Aldehyde oxidase (I79_014624), Cricetulus griseus

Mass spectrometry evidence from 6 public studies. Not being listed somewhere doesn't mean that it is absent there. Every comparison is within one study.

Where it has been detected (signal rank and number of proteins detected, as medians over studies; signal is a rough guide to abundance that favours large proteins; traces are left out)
* CHO-K1 cells — rank 860 of 3700 (4 studies, 520 to 1500)
* CHO-K1GS cells — rank 1000 of 4700 (1 study)
* V79 cells — rank 720 of 2200 (1 study)

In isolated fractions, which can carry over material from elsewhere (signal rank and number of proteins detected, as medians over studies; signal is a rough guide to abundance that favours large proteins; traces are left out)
* CHO cells, subcellular fractions pooled — rank 800 of 4600 (1 study)

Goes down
* stationary phase (168 h) vs exponential growth phase (96 h), in non-antibody-producing CHO-K1GS cells grown in shake-flask culture: 1.5-fold (n=4)